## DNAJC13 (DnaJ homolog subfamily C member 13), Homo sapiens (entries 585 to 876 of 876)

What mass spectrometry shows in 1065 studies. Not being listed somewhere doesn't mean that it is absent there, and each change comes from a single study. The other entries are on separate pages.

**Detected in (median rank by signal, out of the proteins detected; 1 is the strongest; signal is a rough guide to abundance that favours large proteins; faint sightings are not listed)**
- skin organoid epidermis: #3100 of 7100 (1 study)
- hippocampal graft (Homo sapiens with Mus musculus): #3200 of 7600 (1 study)
- DU145 cells: #2900 of 6200 (2 studies, 2500 to 3400)
- JeKo-1 cells: #2800 of 5500 (1 study)
- skin: #2300 of 3700 (7 studies, 1700 to 2900)
- AC16 cells (Homo sapiens with Severe acute respiratory syndrome coronavirus 2): #2500 of 4400 (1 study)
- lymphoma cell lines: #3600 of 9100 (1 study)
- QBI-293 cells: #3100 of 7000 (1 study)
- right atrial appendage: #2400 of 3900 (1 study)
- A549-ACE2 cells: #2800 of 5700 (3 studies, 1400 to 3300)
- A549-ACE2 cells (Homo sapiens with Severe acute respiratory syndrome coronavirus 2): #2800 of 5700 (3 studies, 1500 to 3100)
- mitral valve: #2100 of 3000 (1 study)
- HUVEC-CS cells: #2900 of 5900 (1 study)
- endometrium: #2400 of 4000 (1 study)
- H9 embryonic stem cells: #2600 of 4600 (1 study)
- teratoma: #2200 of 3400 (1 study)
- SK-N-BE(2)-C cells: #2600 of 4700 (1 study)
- heart: #2500 of 4400 (3 studies, 1900 to 3100)
- glioblastoma tumor: #2100 of 3100 (1 study)
- tumor-associated macrophages: #2600 of 4700 (2 studies, 740 to 4500)
- HEK293T cells (Homo sapiens with Severe acute respiratory syndrome coronavirus 2): #2800 of 5200 (1 study)
- right atrium: #2800 of 5200 (2 studies, 2100 to 3400)
- CuFi-5 cells: #2300 of 3700 (1 study)
- iPS cells: #3300 of 7100 (2 studies, 2300 to 4300)
- SK-N-SH cells (Homo sapiens with Severe acute respiratory syndrome coronavirus 2): #2600 of 4600 (1 study)
- premotor cortex: #2400 of 3700 (1 study)
- high-grade glioma: #2700 of 4600 (1 study)
- urinary bladder: #2700 of 4600 (1 study)
- ES-2 cells: #2700 of 4800 (1 study)
- pancreatic islets: #3000 of 5800 (2 studies, 3000 to 3100)
- pheochromocytoma cells: #2400 of 3600 (1 study)
- diffuse intrinsic pontine glioma cells: #2500 of 3800 (1 study)
- epidermis of skin equivalent: #2400 of 3700 (1 study)
- subcutaneous adipose tissue: #2500 of 3900 (3 studies, 1400 to 3100)
- cerebral cortex: #3000 of 5500 (2 studies, 2500 to 3400)
- NT2-D1 cells: #2800 of 4800 (1 study)
- left ventricle: #3000 of 5600 (4 studies, 2100 to 3300)
- Merkel cell carcinoma xenograft tumor (Homo sapiens with Mus musculus): #4200 of 11000 (1 study)
- MDA-MB-415 cells: #2600 of 4000 (1 study)
- LP-1 cells: #3600 of 8100 (1 study)
- entorhinal cortex: #2800 of 4800 (1 study)
- LPS141 cells: #3400 of 6600 (1 study)
- WaGa cells (Homo sapiens with Merkel cell polyomavirus): #2700 of 4200 (1 study)
- patient-derived glioblastoma cells: #2700 of 4100 (1 study)
- HepAD38 cells: #2800 of 4400 (1 study)
- MEG-01 cells: #3600 of 7300 (2 studies, 3400 to 3800)
- skeletal muscle: #2900 of 4900 (2 studies, 2700 to 3200)
- femoral artery: #2600 of 3600 (1 study)
- HEL cells: #3100 of 5500 (1 study)
- KM12C cells: #3500 of 6800 (1 study)
- nasal epithelium ALI culture: #2800 of 4300 (1 study)
- SW620 cells: #3500 of 6800 (3 studies, 2000 to 3900)
- nasal epithelium ALI culture (Homo sapiens with Severe acute respiratory syndrome coronavirus 2): #2800 of 4300 (1 study)
- LS174T cells: #3300 of 6000 (1 study)
- transplanted colon organoids: #2900 of 4700 (1 study)
- skin tumor: #3500 of 6500 (1 study)
- jejunal enterocytes: #3400 of 6200 (1 study)
- stem cell-derived islets: #3000 of 4700 (1 study)
- brain organoids (Homo sapiens with Oropouche virus): #3200 of 5200 (1 study)
- temporal cortex: #3100 of 4800 (2 studies, 2900 to 3200)
- left atrium: #3200 of 5300 (1 study)
- A549-ACE2 cells (Homo sapiens with Severe acute respiratory syndrome-related coronavirus): #3300 of 5700 (1 study)
- JHOC-5 cells: #3700 of 6900 (2 studies, 3100 to 4200)
- HCC1937 cells: #2800 of 4100 (1 study)
- NCI-H2030 cells: #3300 of 5600 (2 studies, 3000 to 3700)
- jejunal enteroids: #3700 of 6700 (1 study)
- naive pluripotent stem cells: #2900 of 4300 (1 study)
- iPSC-derived cardiomyocyte differentiation culture: #3000 of 4400 (1 study)
- KM12SM cells: #3700 of 6700 (1 study)
- jejunal mucosa: #3700 of 6400 (1 study)
- interventricular septum: #3500 of 5400 (1 study)
- K562 cells: #4000 of 7200 (14 studies, middle half 2600 to 4400)
- AMO-1 cells: #3500 of 5300 (1 study)
- Flp-In 293 cells: #4200 of 7700 (1 study)
- CaOV3 cells: #3400 of 5000 (1 study)
- HEK293 Flp-In cells: #4500 of 8400 (1 study)
- substantia nigra: #3600 of 5200 (1 study)
- Flp-In T-REx 293 cells: #4500 of 8300 (1 study)
- telencephalic organoids: #3900 of 5900 (1 study)
- choroid plexus organoids: #4000 of 6300 (1 study)

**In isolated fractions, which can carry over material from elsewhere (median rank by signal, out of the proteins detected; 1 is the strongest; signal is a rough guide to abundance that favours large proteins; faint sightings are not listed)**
- metastatic melanoma tissue, extracellular vesicles: #12 of 6000 (1 study)
- fibroblasts, organelles: #63 of 6700 (1 study)
- fibroblasts, organelles (Homo sapiens with Murine respirovirus): #65 of 6700 (1 study)
- HepG2 cells, mitochondria: #75 of 1700 (1 study)
- PC-3 cells, membranes: #210 of 4600 (1 study)
- RT4 cells, amyloid fraction: #140 of 1300 (1 study)
- HL-60 cells, SMA-resistant membranes: #180 of 1400 (1 study)
- A549 cells, early endosomes (Homo sapiens with Influenza A virus): #430 of 7400 (1 study)
- RPE1 cells, chromatin: #350 of 4600 (1 study)
- Huh7 cells, cytoplasm: #400 of 5700 (1 study)
- fibroblasts, nucleus: #490 of 6600 (1 study)
- fibroblasts, nucleus (Homo sapiens with Murine respirovirus): #520 of 6600 (1 study)
- KE-37 cells, centrosomes: #360 of 3000 (1 study)
- fibroblasts, cytosol (Homo sapiens with Murine respirovirus): #510 of 5900 (1 study)
- fibroblasts, cytosol: #540 of 6100 (1 study)
- HEK293T cells, REEP5-positive ER membrane vesicles: #430 of 3700 (1 study)
- NBL-S cells, plasma membrane: #500 of 4800 (1 study)
- ARPE-19 cells, late endosomes: #360 of 2400 (1 study)
- KG-1a cells, SMA-resistant membranes: #380 of 2700 (1 study)
- ARPE-19 cells, early endosomes: #380 of 2600 (1 study)
- HEK293T cells, microsomes: #600 of 6400 (1 study)
- brain white matter, myelin: #600 of 4600 (1 study)
- L363 cells, cell surface: #490 of 3000 (1 study)
- U2OS cells, mitochondria: #450 of 2100 (1 study)
- virions (Human betaherpesvirus 5 with Homo sapiens): #470 of 2300 (2 studies, 450 to 490)
- K562 cells, lysosomes: #600 of 3700 (1 study)
- trophectoderm stem cells, nanovesicles: #470 of 2100 (1 study)
- SK-N-BE(2)-C cells, plasma membrane: #730 of 4900 (1 study)
- SH-SY5Y cells, plasma membrane: #700 of 4600 (1 study)
- engineered vascular tissue, ECM-enriched extract (guanidine): #940 of 7800 (1 study)
- SH-SY5Y cells, mitochondria: #600 of 3000 (1 study)
- retinal pigment epithelium, mitochondria-enriched fraction: #730 of 4100 (1 study)
- IMR-5 cells, plasma membrane: #770 of 4500 (1 study)
- MRC-5 cells, membranes: #610 of 2800 (1 study)
- NB-EBC1 cells, plasma membrane: #850 of 5000 (1 study)
- Kelly cells, plasma membrane: #700 of 3400 (1 study)
- MDA-MB-231 cells, mitochondria: #560 of 2100 (1 study)
- Ewing sarcoma xenograft tumors, plasma membrane (Homo sapiens with Mus musculus): #530 of 1800 (1 study)
- MCF-7 cells, extracellular vesicles: #550 of 2000 (1 study)
- adipocytes, mitochondria: #560 of 2000 (1 study)
- HEK293T cells, FUS droplets: #630 of 2400 (1 study)
- glioblastoma cells, mitochondria-associated membranes: #1100 of 7500 (1 study)
- NGP cells, plasma membrane: #1000 of 5500 (1 study)
- PNT2 cells, membranes: #750 of 3000 (1 study)
- foreskin fibroblasts, nucleus: #940 of 4500 (1 study)
- RS4;11 cells, cell surface: #730 of 2600 (1 study)
- cerebral cortex, synaptoneurosomes: #1000 of 5400 (1 study)
- myoblasts, membranes: #780 of 3000 (1 study)
- EBV B lymphoblastoid cells, cell surface: #750 of 2700 (1 study)
- SK-N-AS cells, plasma membrane: #960 of 4400 (1 study)
- NLF cells, plasma membrane: #960 of 4300 (1 study)
- iPSC-derived cardiac fibroblast matrix, decellularized extracellular matrix: #1100 of 5700 (1 study)
- AMO-1 cells, cell surface: #770 of 2600 (1 study)
- plasma cells, cell surface: #900 of 3500 (1 study)
- engineered vascular tissue, soluble extract: #1400 of 8100 (1 study)
- spinal cord, synaptoneurosomes: #1100 of 5500 (1 study)
- HCT116 cells, nucleus: #1100 of 4700 (1 study)
- rhabdomyosarcoma cells, membranes: #1100 of 4500 (1 study)
- Jurkat cells, extracellular vesicles: #1100 of 4600 (1 study)
- neuroblastoma xenograft, plasma membrane: #1100 of 4300 (1 study)
- foreskin fibroblasts, cytoplasm: #1300 of 5900 (1 study)
- A549 cells, late endosomes (Homo sapiens with Influenza A virus): #1500 of 7200 (1 study)
- RPMI 8226 cells, cell surface: #1000 of 3400 (1 study)
- LAPC-4 cells, extracellular vesicles: #1300 of 5600 (1 study)
- liver, microsomes: #1100 of 3800 (1 study)
- IMR-90 cells, insoluble fraction: #1600 of 7300 (1 study)
- cerebral cortex, microvessels: #1500 of 6100 (1 study)

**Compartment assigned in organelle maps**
- Golgi apparatus, including endosome and lysosome: HCC827 cells, MCF7 cells, NCI-H322 cells, U251 cells
- cytoplasm (UniProt gives early endosome and early endosome membrane): MRC-5 cells, fibroblasts

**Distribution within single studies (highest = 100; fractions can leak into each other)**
- biliary tract cancer cell lines 100, central nervous system cancer cell lines 85, pleura cancer cell lines 84, kidney cancer cell lines 81, down to prostate cancer cell lines 37
- Kupffer cells 100, hepatic stellate cells 56, liver sinusoidal endothelial cells 41, hepatocytes 16
- foreskin fibroblasts 100, embryoid bodies 37, induced pluripotent stem cells 34
- foreskin fibroblasts 100, embryoid bodies 62, embryonic stem cells 50
- RS4;11 cells cell surface 100, EBV B lymphoblastoid cells cell surface 91, REH cells cell surface 89, TOM-1 cells cell surface 83, down to BV-173 cells cell surface 47
- OCI-AML3 cells 100, PL-21 cells 72, SKM-1 cells 66, Kasumi-1 cells 66, down to HL-60 cells 22
- SK-MEL-1 cells 100, SH-4 cells 98, G-361 cells 68, RPMI-7951 cells 66, down to A375 cells 38
- foreskin fibroblasts 100, 2102Ep cells 4, embryonic stem cells 1
- PNT2 cells membranes 100, SK-BR-3 cells membranes 92, Caco-2 cells membranes 16
- HUVEC 100, iPSC-derived endothelial cells 99, induced pluripotent stem cells 33
- fractions of trophectoderm stem cells: nanovesicles 100, extracellular vesicles 43, whole 34
- SK-N-AS cells 100, CAL-33 cells 95, Jurkat cells 57, HEK293T cells 47
- RPE1 cells 100, U2OS cells 66, HCT116 cells 56, HEK293T cells 52
- Huh7 cells 100, PH5CH hepatocytes 95, SNU-387 cells 91, HLF cells 79, down to HepG2 cells 45
- A431 cells 100, BLM cells 93, NCI-H1975 cells 88, SK-MEL-2 cells 68, down to K562 cells 19
- MIA PaCa-2 cells 100, Panc 10.05 cells 68, AsPC-1 cells 60, PANC-1 cells 58, down to SW1990 cells 38
- Huh7 cells 100, PH5CH cells 94, SNU-387 cells 90, PH5CH-LTm cells 80, down to HepG2 cells 45
- OVSAHO cells 100, NIH:OVCAR-3 cells 96, IGROV1 cells 85, KURAMOCHI cells 85, down to CaOV3 cells 43
- NOMO-1 cells 100, MOLM-16 cells 90, K562 cells 22
- fractions of HEK293T cells: REEP5-positive ER membrane vesicles 100, microsomes 89, whole 27
- fractions of HEK293T cells: microsomes 100, SEC61b-positive ER membrane vesicles 66, whole 26
- fractions of MDA-MB-231 cells: motile vesicles 100, blebbisomes 77, large extracellular vesicles 56, small extracellular vesicles 39

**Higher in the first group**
- 6 Gy irradiation (48 h) vs untreated, in PBRM1 knockout cells [human 1BR3-hTERT immortalized fibroblasts]: 1.3x (n=2)
- 22Rv1 prostate cancer cells vs benign RWPE-1 cells, both in MEM [human 22Rv1 prostate cancer cells vs human RWPE-1 benign prostate epithelial cells]: 1.6x (n=3)
- PRDX6 knockdown vs control siRNA [human A549 lung carcinoma cells]: 1.6x (n=3)
- development group (neonates and infants) vs children and adults [brain microvessels isolated from post-mortem human cortex]: 2x (n=10)
- cortical organoids (BrainPhys medium) vs undifferentiated iPSCs [10-week cortical organoids differentiated from human induced pluripotent stem cells vs human induced pluripotent stem cells (UCLiOO017-A-1 line)]: 1.7x (n=3)
- 120 days of differentiation vs undifferentiated stem cells [human neocortex-derived neuroepithelial stem cell cultures]: 1.8x (n=2)
- orthochromatic stage vs polychromatophilic stage [FACS-sorted erythroid cells from in vitro differentiation of human CD34+ hematopoietic stem and progenitor cells]: 1.5x (n=4)
- active eosinophilic esophagitis vs controls without active disease [esophageal biopsies from people]: 1.6x (n=15)
- Barrett's esophagus vs normal esophagus [esophageal biopsies from humans]: 2x (n=5)
- TSPAN3 overexpression vs CD63 overexpression [extracellular vesicles from human HEK-293T cells]: 19x (n=3)
- HNF4A SUMO consensus motif mutant (K365R, D367A) vs wild type, at day 9 [hepatic progenitor cells (day 9 of differentiation) derived from human embryonic stem cells]: 1.5x (n=4)
- Ngn2-induced neurons (18 days) vs hiPSCs [human hiPSC-derived Ngn2-induced neurons vs human hiPSCs]: 1.5x (n=2)
- 9 days of differentiation vs undifferentiated iPSCs [human iPSC-derived NGN2-induced glial-free excitatory neurons (igNeurons) differentiated from iPSCs]: 1.8x (n=3)
- day 40 neurons vs undifferentiated iPSCs [human iPSC-derived NGN2-induced glial-free excitatory neurons (igNeurons) differentiated from iPSCs]: 2.1x (n=3)
- day 14 of neuronal induction vs undifferentiated iPSCs [human iPSC-derived cells carrying doxycycline-inducible NGN2, cultured feeder-free]: 1.7x (n=3)
- aneurysm tissue without thrombus vs control aorta [infrarenal abdominal aorta tissue from human adults]: 2.8x (n=5)
- day 60 vs day 5 of maturation, wild type [human iPSC-derived cardiomyocytes]: 4.3x (n=3)
- day 60 vs day 5 of maturation, cTnC D65A mutant [human iPSC-derived cardiomyocytes]: 2.2x (n=3)
- iPSC-derived endothelial cells (day 21) vs undifferentiated iPSCs [human iPSC-derived endothelial cells vs human induced pluripotent stem cells]: 3.1x (n=3)
- day 11 of differentiation vs day 0 iPSCs [human Ff-I01 iPSCs differentiated into hepatocyte-like cells in 2D culture]: 1.4x (n=3)
- day 13 of differentiation vs day 0 iPSCs [human Ff-I01 iPSCs differentiated into hepatocyte-like cells in 2D culture]: 1.6x (n=3)
- day 17 of differentiation vs day 0 iPSCs [human Ff-I01 iPSCs differentiated into hepatocyte-like cells in 2D culture]: 2.1x (n=2)
- day 21 of differentiation vs day 0 iPSCs [human Ff-I01 iPSCs differentiated into hepatocyte-like cells in 2D culture]: 2.4x (n=3)
- hepatocellular carcinoma tumor vs adjacent non-tumor tissue [liver tissue from patients with hepatocellular carcinoma]: 1.6x (n=124)
- day 15 of differentiation vs day 0, wild type [human LUHMES cells differentiated towards neurons in culture]: 1.6x (n=3)
- NEDD4 siRNA knockdown vs control siRNA [human MDA-MB-231 breast cancer cells]: 1.4x (n=3)
- palbociclib (7 days) vs DMSO, in serum-containing medium [human MDA-MB-231 breast cancer cells]: 1.4x (n=2)
- palbociclib (7 days) vs DMSO, serum-free medium for the last 24 h [human MDA-MB-231 breast cancer cells]: 1.4x (n=3)
- day 10 vs day 1 of differentiation, without IGF1 [primary human myotubes differentiated in culture from skeletal muscle myoblasts in serum-free medium]: 1.5x (n=4)
- day 10 vs day 1 of differentiation, with IGF1 [primary human myotubes differentiated in culture from skeletal muscle myoblasts in serum-free medium]: 1.8x (n=4)
- day 59 duct-like organoids vs day 13 pancreatic progenitors [pancreatic cells differentiated in vitro from human embryonic stem cell line HUES8]: 1.4x (n=3)
- day 18 vs day 0 of neuronal induction, 3D culture [human ReNcell neural stem cells differentiated into neurons]: 1.4x (n=2)
- differentiated vs undifferentiated, wild type [human SH-SY5Y neuroblastoma cells]: 1.6x (n=3)
- FT671 vs DMSO, undifferentiated [human SH-SY5Y neuroblastoma cells]: 1.6x (n=3)
- retinoic acid then retinoic acid plus TPA in 10% FBS for 6 days vs undifferentiated [human SH-SY5Y neuroblastoma cells]: 1.7x (n=3)
- retinoic acid in 3% FBS for 6 days vs undifferentiated [human SH-SY5Y neuroblastoma cells]: 1.7x (n=3)
- 2 days after wounding vs 1 day after wounding [full-thickness skin biopsies from leg wounds of healthy older adults]: 1.5x (n=14)
- periprosthetic joint infection vs non-infectious arthroplasty failure [sonicate fluid from arthroplasty components removed at revision surgery from people]: 2.8x (n=24)
- PMA-differentiated M0 macrophages vs undifferentiated THP-1 monocytes [PMA-differentiated human THP-1 macrophages vs human THP-1 cells]: 1.8x (n=3)

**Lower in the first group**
- term vs second trimester gestation [extracellular vesicles isolated from human amniotic fluid]: 1.6x (n=6)
- EBV infection (2 days) vs uninfected [primary B cells isolated from human peripheral blood and cultured]: 1.4x (n=3)
- EBV infection (4 days) vs uninfected [primary B cells isolated from human peripheral blood and cultured]: 1.3x (n=3)
- 48 h after BCR stimulation vs before stimulation [primary chronic lymphocytic leukemia B cells from peripheral blood of patients, cultured ex vivo]: 1.8x (n=6)
- 50 µM mitragynine (24 h) vs DMSO vehicle [human HT-29 colorectal adenocarcinoma cells]: 1.5x (n=5)
- poliovirus (4 h) vs mock [polysomes isolated from human Huh7 cells]: 2.2x (n=3)
- DMAG-17 (3 days) vs untreated [proliferative early-passage human IMR90 lung fibroblasts]: 1.5x (n=3)
- iPSC 201B7 vs parental dermal fibroblasts [human induced pluripotent stem cells 201B7 vs human dermal fibroblasts HDF1388 in culture]: 3.3x (n=3)
- day 7 of differentiation vs day 0 iPSCs [human Ff-I01 iPSCs differentiated into hepatocyte-like cells in 2D culture]: 1.6x (n=3)
- chronic BRAF-inhibitor resistant vs parental, both DMSO-treated [human K029A melanoma cells]: 2.2x (n=3)
- hepatocellular carcinoma vs intrahepatic cholangiocarcinoma on normal liver [fresh-frozen tumour tissue from patients with liver or bile duct cancers]: 1.9x (n=6)
- CL1-5 cell line vs CL1-0 cell line [membrane proteins from human lung adenocarcinoma cell lines]: 1.6x (n=3)
- retinoic acid (7 days) vs vehicle [human SH-SY5Y neuroblastoma cells]: 1.8x (n=3)
- MZ1-resistant vs parental [human SUM159 breast cancer cells]: 1.5x (n=4)
- CPSF6 knockdown vs non-silencing control, both at 37 °C [human U-2 OS osteosarcoma cells]: 1.9x (n=4)
- CPSF6 knockdown vs non-silencing control, both at 32 °C [human U-2 OS osteosarcoma cells]: 1.7x (n=4)
- CPSF6 knockdown vs non-silencing control, both at 39 °C [human U-2 OS osteosarcoma cells]: 1.6x (n=4)
- H2O2 (60 min) vs untreated [chromatin fraction of human U2OS cells]: 1.8x (n=4)
- TA shRNA knockdown vs no knockdown, both with doxycycline for 9 days [human WaGa Merkel cell carcinoma cells]: 1.5x (n=3)

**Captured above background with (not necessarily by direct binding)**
- NCAP-GFP-His pull-down vs GFP-His alone, both untreated [anti-His pull-downs from human A549 lung carcinoma cells transfected with GFP-His-tagged constructs]: 4.5x (n=3)
- FLAG-PLIN5(Δ461-463) pull-down vs FLAG-β-Gal pull-down [anti-FLAG pull-downs from human AC16 cardiomyocytes]: 2.3x (n=3)
- biotin labeling vs no biotin, both after bafilomycin A1 pretreatment [streptavidin pull-downs from human cells expressing miniTurbo-OPTN-GFP]: 11x (n=4)
- ADAR1 p110 wild-type bait vs GFP control bait, no interferon [tagged-bait pull-downs from human Flp-In T-REx 293 cells]: 14x (n=3)
- ADAR1 p150 wild-type bait vs GFP control bait, no interferon [tagged-bait pull-downs from human Flp-In T-REx 293 cells]: 10x (n=2)
- HA lysosome IP vs FLAG control IP, both mepazine-treated [lysosome immunoprecipitates (LysoIP, HA-tagged) from patient-derived glioblastoma stem-like cells vs FLAG-tag control immunoprecipitates from patient-derived glioblastoma stem-like cells]: 3.8x (n=4)
- TurboID-PARP7 pull-down vs parental cells without TurboID [streptavidin pull-downs of biotinylated proteins from human HAP1 cells]: 24x (n=3)
- miniTurbo-NEDD4-1 proximity labeling vs miniTurbo alone [streptavidin pull-downs of biotinylated proteins from human T-REx Flp-In HEK293 cells expressing Flag-miniTurbo]: 6.3x (n=2)
- FLAG-ACAD11 pull-down vs empty vector control pull-down [anti-FLAG pull-downs from human HEK293 cells]: 4.7x (n=5)
- Strep-tagged ubiquitin pull-down vs empty beads [Strep-Tactin pull-downs from human HEK293T whole cell extract]: 19x (n=3)
- TMEM192-3xHA vs TMEM192-2xFLAG IP, in parental cells [lysosome immunoprecipitations from human 293T cells expressing tagged TMEM192]: 3.7x (n=4)
- TMEM192-3xHA vs TMEM192-2xFLAG IP, in TECPR2 mutant cells [lysosome immunoprecipitations from human 293T cells expressing tagged TMEM192]: 6.4x (n=4)
- TurboID::SQSTM1 pull-down vs TurboID alone [streptavidin pull-downs of biotinylated proteins from human HEK-293T cells transduced with lentiviral constructs]: 4.5x (n=4)
- His-VHHp62 pull-down vs beads without VHHp62 [anti-His magnetic bead pull-downs from lysates of human Huh7 cells]: 3x (n=3)
- EV RNA-tagged pull-down vs control, 3 h co-incubation [RNA-binding protein pull-downs from human Jurkat T cells co-incubated with EVs from RBE cells]: 3.7x (n=3)
- EV RNA-tagged pull-down vs control, 5 h co-incubation [RNA-binding protein pull-downs from human Jurkat T cells co-incubated with EVs from RBE cells]: 4.1x (n=3)
- Kv1.3-TurboID fusion pull-down vs non-TurboID control pull-down [streptavidin pull-downs of biotinylated proteins from human Jurkat T cells]: quantified only in Kv1.3-TurboID (n=3)
- GFP-TSPN6 pull-down vs GFP alone [anti-GFP pull-downs from human MCF-7 cells overexpressing GFP-tagged proteins vs anti-GFP pull-downs from human MCF-7 cells overexpressing GFP]: 5.8x (n=4)
- IFNAR1-TurboID vs Lyn11-GFP-TurboID, no IFN-α2 [streptavidin pull-downs of biotinylated proteins from human MRC-5/hTERT lung fibroblasts expressing TurboID fusions]: 14x (n=2)
- IFNAR1-TurboID vs Lyn11-GFP-TurboID, both with IFN-α2 for 20 min [streptavidin pull-downs of biotinylated proteins from human MRC-5/hTERT lung fibroblasts expressing TurboID fusions]: 6.3x (n=3)
- IFNAR1-TurboID vs Lyn11-GFP-TurboID, both with IFN-α2 for 60 min [streptavidin pull-downs of biotinylated proteins from human MRC-5/hTERT lung fibroblasts expressing TurboID fusions]: 6.7x (n=3)
- IFNAR2-TurboID vs Lyn11-GFP-TurboID, no IFN-α2 [streptavidin pull-downs of biotinylated proteins from human MRC-5/hTERT lung fibroblasts expressing TurboID fusions]: 7.2x (n=3); this study has 2 more such comparisons
- BirA-KINDLIN3 vs wild type, both with biotin [streptavidin pull-downs from human NB4 promyelocytic leukemia cells differentiated with ATRA for 7 days]: 13x (n=3)
- BirA-KINDLIN3 vs wild type, both without added biotin [streptavidin pull-downs from human NB4 promyelocytic leukemia cells differentiated with ATRA for 7 days]: 6.2x (n=3)
- MAP1B pull-down vs control pull-down, cytosolic fraction [immunoprecipitates from cytosolic fractions of human neural stem cells]: quantified only in cytosol MAP1B (n=3)
- surface-biotinylated capture vs control capture, hypoxia [streptavidin pull-downs from patient-derived glioblastoma culture U3017MG]: 7.6x (n=3)
- HSP27 immunoprecipitation vs beads-only control [anti-HSP27 immunoprecipitations from human PC-3 prostate cancer cells]: 2.7x (n=3)
- Flag-VHL pull-down vs control pull-down [anti-FLAG pull-downs from human RCC4 cells]: 3.8x (n=3)
- TurboID-CSN5 with biotin vs without biotin [streptavidin pull-downs from human RPMI8226 cells expressing TurboID-CSN5]: 2.4x (n=3)
- CDK11 pull-down vs rabbit IgG, DMSO-treated cells [pull-downs from nuclear and chromatin lysates of human THP-1 cells]: 7.8x (n=3)
- CDK11 pull-down vs rabbit IgG, OTS964-treated cells [pull-downs from nuclear and chromatin lysates of human THP-1 cells]: 4.9x (n=3)
- NS2B BioID vs negative control [BioID proximity-labelled proteins from human T-REx HEK293 cells]: 3.6x (n=4)
- RNF4-TULIP2 pull-down vs RNF4-TULIP2-ΔGG pull-down [Ni-NTA pull-downs of RNF4-TULIP2 constructs from human U2OS cells]: 2.8x (n=2)
- YFP-PML pull-down vs wild-type control pull-down, both untreated [anti-GFP nanobody pull-downs from nuclear extracts of human U2OS cells]: 2.5x (n=4)
- YFP-PML pull-down vs wild-type control pull-down, both treated with 1 uM arsenic for 2 h [anti-GFP nanobody pull-downs from nuclear extracts of human U2OS cells]: 2.6x (n=4)
- MCL1 pull-down vs control IgG, in control siRNA cells [immunoprecipitates from human U2OS cells]: 4.8x (n=3)
- MCL1 pull-down vs control IgG, in HUWE1 siRNA cells [immunoprecipitates from human U2OS cells]: 4.1x (n=3)
- surface-biotinylated capture vs control capture, hypoxia [streptavidin pull-downs from human U87MG glioma cells]: 7.5x (n=3)
- endocytosed biotinylated capture vs control capture, hypoxia [streptavidin pull-downs from human U87MG glioma cells]: 4.3x (n=3)

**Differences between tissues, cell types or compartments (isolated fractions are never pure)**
- embryonal carcinoma cells vs foreskin fibroblasts [Homo sapiens]: 24x lower (n=3)
- late vs early endosomes, infected without amphotericin B [Homo sapiens A549 cells]: 4.3x lower (n=3)
- primary adipocytes vs stromal vascular fraction [Homo sapiens]: 1.8x lower (n=7)
- milk fat globule membrane fraction vs intact milk fat globules [washed milk fat globules from human breast milk]: 7.4x higher (n=12)
- nucleus vs cytosol, resting cells [Homo sapiens CD4+ T cells]: 1.7x higher (n=3)
- isolated cerebral vessels vs bulk cortical tissue [cortical brain tissue of healthy adult humans]: 3.5x higher (n=4)
- supermeres vs extracellular vesicle pellet, 2D culture [conditioned medium of human DiFi colorectal cancer cells]: quantified only in EV pellet 2D (n=3)
- embryonic stem cells vs foreskin fibroblasts [Homo sapiens]: 95x lower (n=3)
- fibroblasts vs embryonic stem cells [Homo sapiens]: 3x higher (n=3)
- fibroblasts vs iPSCs [Homo sapiens]: 2.9x higher (n=3)
- foreskin fibroblasts vs H9 embryonic stem cells [Homo sapiens]: 1.7x higher (n=3)
- foreskin fibroblasts vs HS980 embryonic stem cells [Homo sapiens]: 2x higher (n=3)
- nuclear vs cytoplasmic fraction, mock-infected [Homo sapiens foreskin fibroblasts]: 1.7x higher (n=3)
- microsomes vs cell lysate [human HEK293T cells expressing cleavable epitope-tagged REEP5]: 3x higher (n=3)
- microsomes vs cell lysate [human HEK293T cells expressing cleavable epitope-tagged SEC61b]: 3.6x higher (n=3)
- hepatic stellate cells vs hepatocytes [Homo sapiens]: 3.6x higher (n=3)
- HepG2 cells vs PH5CH hepatocytes [Homo sapiens]: 2.1x lower (n=3)
- HUVECs vs iPSCs [Homo sapiens]: 3x higher (n=3)
- 100,000 g pellet vs 10,000 g pellet [extracellular vesicles from conditioned medium of human Jurkat cells]: 2x higher (n=3)
- KURAMOCHI vs CAOV3 cells [Homo sapiens]: 1.9x higher (n=6)
- liver sinusoidal endothelial cells vs hepatocytes [Homo sapiens]: 2.6x higher (n=3)
- MoVes vs small EVs [extracellular vesicles from human MDA-MB-231 breast cancer cells]: 2.7x higher (n=3)
- RKO cells vs iPSCs [Homo sapiens]: 1.4x lower (n=3)
- whole adipose tissue vs stromal vascular fraction [Homo sapiens]: 1.6x lower (n=7)